Title: PRE3 (Proteasome subunit beta type-1) in Saccharomyces cerevisiae

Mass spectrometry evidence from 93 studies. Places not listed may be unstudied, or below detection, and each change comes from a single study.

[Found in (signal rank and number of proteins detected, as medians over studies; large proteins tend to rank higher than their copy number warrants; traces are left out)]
* meiotic cells: no. 620 of 2600 (1 study)
* cultured cells: no. 720 of 3000 (85 studies, middle half 550 to 900)
* colonies: no. 860 of 2500 (1 study)

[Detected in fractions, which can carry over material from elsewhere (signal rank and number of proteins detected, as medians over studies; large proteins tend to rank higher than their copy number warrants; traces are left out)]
* cultured cells, cytosol: no. 620 of 2600 (1 study)
* cultured cells, soluble fraction: no. 650 of 2700 (2 studies, 620 to 690)
* cultured cells, vacuolar membrane: no. 760 of 2600 (1 study)
* cultured cells, mitochondria: no. 1000 of 4100 (1 study)

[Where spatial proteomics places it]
* proteasome: yeast cells
* proteasome catalytic subunit: yeast cells

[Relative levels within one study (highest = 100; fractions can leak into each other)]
* fractions of cultured cells: whole 100, crude membranes 34, carbonate-washed membranes 22, ER membranes, Rtn1 immunoisolation 17
* fractions of cultured cells: cytosol 100, 1,000 g pellet 57, 3,000 g pellet 51, 6,000 g pellet 37, down to 78,000 g pellet 27

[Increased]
* Saccharomyces cerevisiae cells | 42 °C for 60 min vs 25 °C, wild type | 2× (n=3)
* Saccharomyces cerevisiae cells | 42 °C for 60 min vs 25 °C, Hsf1-depleted Msn2/4-deleted cells | 2× (n=3)
* Saccharomyces cerevisiae cells | 37 °C for 60 min vs 25 °C, Hsf1-depleted Msn2/4-deleted cells | 2.3× (n=3)
* Saccharomyces cerevisiae cells | Hsf1 depletion with Msn2/Msn4 deletion vs wild type, at 37 °C for 60 min | 2.2× (n=3)
* diploid SK1 budding yeast cells | 10 h vs 0 h in sporulation medium | 1.7× (n=3)
* clarified lysate of Saccharomyces cerevisiae BY4742 cells from log-phase culture | desiccated and rehydrated soluble fraction vs total lysate | 1.6× (n=3)
* whole-cell homogenate of Saccharomyces cerevisiae (strain SSY122) cells grown in SCD medium | 8 mM DTT (2 h) vs untreated | 1.6× (n=3)
* haploid Saccharomyces cerevisiae cells grown in SCD medium | prior heat shock vs no heat shock, 1 h glucose starvation | 2× (n=4)
* haploid Saccharomyces cerevisiae cells grown in SCD medium | prior heat shock vs no heat shock, 1 h glucose starvation with antimycin A | 1.7× (n=4)

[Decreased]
* wild-type Saccharomyces cerevisiae cells grown in SCD medium | rpn4 deletion vs wild type, both untreated | 1.5× (n=4)
* whole cells of Saccharomyces cerevisiae strain BY4741 | oleate vs glucose as carbon source | 1.9× (n=4)

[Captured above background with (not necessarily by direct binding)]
* anti-FLAG pull-downs from Saccharomyces cerevisiae cells | Cdc48-FLAG pull-down vs untagged control, at 48 h of growth | 2.1× (n=4)
* anti-FLAG pull-downs from lysed mitochondria of Saccharomyces cerevisiae | Phb2-FLAG pull-down vs untagged wild-type control, LDS elution | quantified only in Phb2-FLAG (n=3)

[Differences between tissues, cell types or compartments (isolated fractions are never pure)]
* Saccharomyces cerevisiae cells expressing Elo3 bait grown in SCD complete medium | Elo3-isolated ER membranes vs whole cell lysate | 4.9× lower (n=3)
* Saccharomyces cerevisiae cells expressing Rtn1 bait grown in SCD complete medium | Rtn1-isolated ER membranes vs whole cell lysate | 4.4× lower (n=3)